## Emiliania huxleyi RRM domain-containing protein (EMIHUDRAFT_419394)

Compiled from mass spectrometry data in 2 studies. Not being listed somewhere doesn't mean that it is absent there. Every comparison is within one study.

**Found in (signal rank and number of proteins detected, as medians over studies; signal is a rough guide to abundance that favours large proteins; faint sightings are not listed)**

cultured cells	rank 520 of 2300 (2 studies, 350 to 690)

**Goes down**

Emiliania huxleyi cultures; 100 nM HHQ vs DMSO control: 2x (n=4)
axenic Emiliania huxleyi CCMP2090 cultures; 100 ng/ml HHQ vs DMSO vehicle control: 3.3x (n=4)